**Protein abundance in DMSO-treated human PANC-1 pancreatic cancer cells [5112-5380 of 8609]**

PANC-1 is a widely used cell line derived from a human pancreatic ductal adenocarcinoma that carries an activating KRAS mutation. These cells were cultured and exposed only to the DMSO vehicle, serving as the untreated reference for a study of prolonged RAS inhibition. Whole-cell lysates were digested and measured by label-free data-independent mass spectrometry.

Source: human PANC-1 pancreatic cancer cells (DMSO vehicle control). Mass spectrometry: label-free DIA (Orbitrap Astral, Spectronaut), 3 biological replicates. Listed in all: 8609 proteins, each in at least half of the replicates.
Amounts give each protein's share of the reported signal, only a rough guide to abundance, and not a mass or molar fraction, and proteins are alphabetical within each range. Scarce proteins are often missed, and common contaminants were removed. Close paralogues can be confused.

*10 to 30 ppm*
gene name	protein name
ABL2	Tyrosine-protein kinase ABL2
AGTRAP	Type-1 angiotensin II receptor-associated protein
AKAP9	A-kinase anchor protein 9
AMMECR1	Nuclear protein AMMECR1
ANAPC10	Anaphase-promoting complex subunit 10
ANAPC2	Anaphase-promoting complex subunit 2
ANKRD13A	Ankyrin repeat domain-containing protein 13A
ANKRD50	Ankyrin repeat domain-containing protein 50
ANKS1A	Ankyrin repeat and SAM domain-containing protein 1A
APC	Adenomatous polyposis coli protein
APOBEC3A	DNA dC->dU-editing enzyme APOBEC-3A
APOO	MICOS complex subunit MIC26
ARL4C	ADP-ribosylation factor-like protein 4C
ARSK	Arylsulfatase K
ATG12	Ubiquitin-like protein ATG12
B4GALT4	Beta-1,4-galactosyltransferase 4
BCR	Breakpoint cluster region protein
BECN1	Beclin-1
BLTP3B	Bridge-like lipid transfer protein family member 3B
BRD9	Bromodomain-containing protein 9
BRPF3	Bromodomain and PHD finger-containing protein 3
C18orf32	UPF0729 protein C18orf32
C9orf40	Uncharacterized protein C9orf40
CARNMT1	Carnosine N-methyltransferase
CCNL1	Cyclin-L1
CDC42EP1	Cdc42 effector protein 1
CDYL	Chromodomain Y-like protein
CEP350	Centrosome-associated protein 350
CEPT1	Choline/ethanolaminephosphotransferase 1
CHCHD6	MICOS complex subunit MIC25
CHD2	Chromodomain-helicase-DNA-binding protein 2
CHMP7	Charged multivesicular body protein 7
CHTF8	Chromosome transmission fidelity protein 8 homolog
CKS2	Cyclin-dependent kinases regulatory subunit 2
CLASRP	CLK4-associating serine/arginine rich protein
CLIC3	Chloride intracellular channel protein 3
CLK3	Dual specificity protein kinase CLK3
CLN6	Ceroid-lipofuscinosis neuronal protein 6
CLSPN	Claspin
COG1	Conserved oligomeric Golgi complex subunit 1
COG8	Conserved oligomeric Golgi complex subunit 8
COL11A1	Collagen alpha-1(XI) chain
CPNE7	Copine-7
CPTP	Ceramide-1-phosphate transfer protein
CRYL1	Lambda-crystallin homolog
CSRP2	Cysteine and glycine-rich protein 2
CXADR	Coxsackievirus and adenovirus receptor
CYP1B1	Cytochrome P450 1B1
DBT	Lipoamide acyltransferase component of branched-chain alpha-keto acid dehydrogenase complex, mitochondrial
DCAF1	DDB1- and CUL4-associated factor 1
DCAF6	DDB1- and CUL4-associated factor 6
DDX19B	ATP-dependent RNA helicase DDX19B
DDX59	Probable ATP-dependent RNA helicase DDX59
DEGS1	Sphingolipid delta(4)-desaturase DES1
DESI2	Deubiquitinase DESI2
DGUOK	Deoxyguanosine kinase, mitochondrial
DHX33	ATP-dependent RNA helicase DHX33
DMAC2L	ATP synthase subunit s, mitochondrial
DNLZ	DNL-type zinc finger protein
DNTTIP1	Deoxynucleotidyltransferase terminal-interacting protein 1
DOCK5	Dedicator of cytokinesis protein 5
DUS3L	tRNA-dihydrouridine(47) synthase [NAD(P)(+)]-like
EDEM3	ER degradation-enhancing alpha-mannosidase-like protein 3
EPHB4	Ephrin type-B receptor 4
ERC1	ELKS/Rab6-interacting/CAST family member 1
ERI1	3'-5' exoribonuclease 1
ERO1B	ERO1-like protein beta
EVC2	Limbin
FAM111B	Serine protease FAM111B
FAM117B	Protein FAM117B
FAM76B	Protein FAM76B
FASTKD5	FAST kinase domain-containing protein 5, mitochondrial
FBXO3	F-box only protein 3
FBXO30	F-box only protein 30
FBXO38	F-box only protein 38
FEZ2	Fasciculation and elongation protein zeta-2
GCC1	GRIP and coiled-coil domain-containing protein 1
GDPGP1	GDP-D-glucose phosphorylase 1
GHDC	GH3 domain-containing protein
GLE1	mRNA export factor GLE1
GNA12	Guanine nucleotide-binding protein subunit alpha-12
GOLGA5	Golgin subfamily A member 5
GOSR1	Golgi SNAP receptor complex member 1
GRID2	Glutamate receptor ionotropic, delta-2
GSE1	Genetic suppressor element 1
H1-2	Histone H1.2
HABP4	Intracellular hyaluronan-binding protein 4
HAX1	HCLS1-associated protein X-1
HECTD4	Probable E3 ubiquitin-protein ligase HECTD4
HELZ2	3'-5' exoribonuclease HELZ2
HOMER1	Homer protein homolog 1
HOOK3	Protein Hook homolog 3
HOXC13	Homeobox protein Hox-C13
HPS5	BLOC-2 complex member HPS5
IAH1	Isoamyl acetate-hydrolyzing esterase 1 homolog
INTS6	Integrator complex subunit 6
ISCA2	Iron-sulfur cluster assembly 2 homolog, mitochondrial
ITGB1BP1	Integrin beta-1-binding protein 1
ITPR2	Inositol 1,4,5-trisphosphate-gated calcium channel ITPR2
JADE1	Protein Jade-1
JADE2	E3 ubiquitin-protein ligase Jade-2
JAGN1	Protein jagunal homolog 1
KTI12	Protein KTI12 homolog
KXD1	KxDL motif-containing protein 1
LARP6	La-related protein 6
LCMT2	tRNA wybutosine-synthesizing protein 4
LHPP	Phospholysine phosphohistidine inorganic pyrophosphate phosphatase
LMF1	Lipase maturation factor 1
LRP11	Low-density lipoprotein receptor-related protein 11
LRRC42	Leucine-rich repeat-containing protein 42
LTBP2	Latent-transforming growth factor beta-binding protein 2
LYN	Tyrosine-protein kinase Lyn
MAN2A1	Alpha-mannosidase 2
MAP3K2	Mitogen-activated protein kinase kinase kinase 2
MAP3K7	Mitogen-activated protein kinase kinase kinase 7
MAP4K3	Mitogen-activated protein kinase kinase kinase kinase 3
MAPK7	Mitogen-activated protein kinase 7
MAPKAPK5	MAP kinase-activated protein kinase 5
MAU2	MAU2 chromatid cohesion factor homolog
MED17	Mediator of RNA polymerase II transcription subunit 17
MED28	Mediator of RNA polymerase II transcription subunit 28
MICU1	Calcium uptake protein 1, mitochondrial
MICU2	Calcium uptake protein 2, mitochondrial
MINAR1	Major intrinsically disordered Notch2-binding receptor 1
MOSPD2	Motile sperm domain-containing protein 2
MPLKIP	M-phase-specific PLK1-interacting protein
MPZL1	Myelin protein zero-like protein 1
MRFAP1	MORF4 family-associated protein 1
MRM2	rRNA methyltransferase 2, mitochondrial
MRPS18C	Small ribosomal subunit protein bS18m
MT-ND4	NADH-ubiquinone oxidoreductase chain 4
MTG2	Mitochondrial ribosome-associated GTPase 2
MTIF2	Translation initiation factor IF-2, mitochondrial
MXRA8	Matrix remodeling-associated protein 8
MYO18A	Unconventional myosin-XVIIIa
MZT2B	Mitotic-spindle organizing protein 2B
NAB1	NGFI-A-binding protein 1
NANP	N-acylneuraminate-9-phosphatase
NFATC2	Nuclear factor of activated T-cells, cytoplasmic 2
NFKBIE	NF-kappa-B inhibitor epsilon
NFX1	Transcriptional repressor NF-X1
NSMCE1	Non-structural maintenance of chromosomes element 1 homolog
NUP42	Nucleoporin NUP42
OSBPL1A	Oxysterol-binding protein-related protein 1
OTUD5	OTU domain-containing protein 5
OTUD7B	OTU domain-containing protein 7B
OTULIN	Ubiquitin thioesterase otulin
PARS2	Probable proline--tRNA ligase, mitochondrial
PAXBP1	PAX3- and PAX7-binding protein 1
PCGF1	Polycomb group RING finger protein 1
PCGF6	Polycomb group RING finger protein 6
PCIF1	mRNA (2'-O-methyladenosine-N(6)-)-methyltransferase
PDP1	[Pyruvate dehydrogenase [acetyl-transferring]]-phosphatase 1, mitochondrial
PDPK1	3-phosphoinositide-dependent protein kinase 1
PEG10	Retrotransposon-derived protein PEG10
PEX5	Peroxisomal targeting signal 1 receptor
PHF20L1	PHD finger protein 20-like protein 1
PHKB	Phosphorylase b kinase regulatory subunit beta
PINX1	PIN2/TERF1-interacting telomerase inhibitor 1
PKIG	cAMP-dependent protein kinase inhibitor gamma
PMF1	Polyamine-modulated factor 1
POLR3E	DNA-directed RNA polymerase III subunit RPC5
POU2F1	POU domain, class 2, transcription factor 1
PPIP5K1	Inositol hexakisphosphate and diphosphoinositol-pentakisphosphate kinase 1
PRPF18	Pre-mRNA-splicing factor 18
PTBP2	Polypyrimidine tract-binding protein 2
PTPN9	Tyrosine-protein phosphatase non-receptor type 9
PUS3	tRNA pseudouridine(38/39) synthase
RAB31	Ras-related protein Rab-31
RAB39A	Ras-related protein Rab-39A
RAD9A	Cell cycle checkpoint control protein RAD9A
RALGAPA1	Ral GTPase-activating protein subunit alpha-1
RAPGEF6	Rap guanine nucleotide exchange factor 6
RBPMS2	RNA-binding protein with multiple splicing 2
RERE	Arginine-glutamic acid dipeptide repeats protein
REV3L	DNA polymerase zeta catalytic subunit
RFK	Riboflavin kinase
RILPL1	RILP-like protein 1
RIT1	GTP-binding protein Rit1
RMDN3	Regulator of microtubule dynamics protein 3
ROBO1	Roundabout homolog 1
RPAP1	RNA polymerase II-associated protein 1
RSRC2	Arginine/serine-rich coiled-coil protein 2
RTL8C	Retrotransposon Gag-like protein 8C
RXRA	Retinoic acid receptor RXR-alpha
SAP30	Histone deacetylase complex subunit SAP30
SC5D	Lathosterol oxidase
SCML2	Sex comb on midleg-like protein 2
SCRN2	Secernin-2
SDCBP2	Syntenin-2
SEC14L2	SEC14-like protein 2
SELENOH	Selenoprotein H
SELENOS	Selenoprotein S
SEMA3C	Semaphorin-3C
SETD1A	Histone-lysine N-methyltransferase SETD1A
SGSH	N-sulphoglucosamine sulphohydrolase
SIK2	Serine/threonine-protein kinase SIK2
SIK3	Serine/threonine-protein kinase SIK3
SIL1	Nucleotide exchange factor SIL1
SKA3	Spindle and kinetochore-associated protein 3
SLC52A2	Solute carrier family 52, riboflavin transporter, member 2
SLC67A1	Solute carrier family 67 member A1
SLC7A6OS	Probable RNA polymerase II nuclear localization protein SLC7A6OS
SLCO4A1	Solute carrier organic anion transporter family member 4A1
SMAD1	Mothers against decapentaplegic homolog 1
SMAD5	Mothers against decapentaplegic homolog 5
SMARCAD1	SWI/SNF-related matrix-associated actin-dependent regulator of chromatin subfamily A containing DEAD/H box 1
SMOX	Spermine oxidase
SMYD3	Histone-lysine N-methyltransferase SMYD3
SNIP1	Smad nuclear-interacting protein 1
SNRPB	Small nuclear ribonucleoprotein-associated proteins B and B'
SORBS3	Vinexin
SPG7	Mitochondrial inner membrane m-AAA protease component paraplegin
SPIN1	Spindlin-1
SPINDOC	Spindlin interactor and repressor of chromatin-binding protein
SRXN1	Sulfiredoxin-1
SSH3	Protein phosphatase Slingshot homolog 3
STAT5B	Signal transducer and activator of transcription 5B
STRBP	Spermatid perinuclear RNA-binding protein
STX4	Syntaxin-4
STXBP4	Syntaxin-binding protein 4
SYF2	Pre-mRNA-splicing factor SYF2
SYNRG	Synergin gamma
SYTL2	Synaptotagmin-like protein 2
TADA3	Transcriptional adapter 3
TAF4	Transcription initiation factor TFIID subunit 4
TBC1D8	TBC1 domain family member 8
TCAF1	TRPM8 channel-associated factor 1
TCF25	Ribosome quality control complex subunit TCF25
TEAD1	Transcriptional enhancer factor TEF-1
TGFBI	Transforming growth factor-beta-induced protein ig-h3
THBS1	Thrombospondin-1
TIMM17A	Mitochondrial import inner membrane translocase subunit Tim17-A
TLCD3A	TLC domain-containing protein 3A
TLE5	TLE family member 5
TMEM115	Transmembrane protein 115
TMEM181	Transmembrane protein 181
TMEM259	Membralin
TMEM263	Transmembrane protein 263
TMEM70	Transmembrane protein 70, mitochondrial
TONSL	Tonsoku-like protein
TOX2	TOX high mobility group box family member 2
TPPP3	Tubulin polymerization-promoting protein family member 3
TRAPPC6B	Trafficking protein particle complex subunit 6B
TRAPPC9	Trafficking protein particle complex subunit 9
TRIM33	E3 ubiquitin-protein ligase TRIM33
TRIM5	Tripartite motif-containing protein 5
TSEN15	tRNA-splicing endonuclease subunit Sen15
TSEN54	tRNA-splicing endonuclease subunit Sen54
TXNRD2	Thioredoxin reductase 2, mitochondrial
UBE2E1	Ubiquitin-conjugating enzyme E2 E1
UBR3	E3 ubiquitin-protein ligase UBR3
UBXN6	UBX domain-containing protein 6
UFSP2	Ufm1-specific protease 2
USP36	Ubiquitin carboxyl-terminal hydrolase 36
UXT	Protein UXT
VIPAS39	Spermatogenesis-defective protein 39 homolog
VMA12	Vacuolar ATPase assembly protein VMA12
VPS13B	Intermembrane lipid transfer protein VPS13B
VPS50	Syndetin
VTI1A	Vesicle transport through interaction with t-SNAREs homolog 1A
WDR76	WD repeat-containing protein 76
YIPF3	Protein YIPF3
ZEB1	Zinc finger E-box-binding homeobox 1
ZMYM3	Zinc finger MYM-type protein 3
ZNF106	Zinc finger protein 106
ZNF525	Zinc finger protein 525
ZNF800	Zinc finger protein 800
ZYG11B	Protein zyg-11 homolog B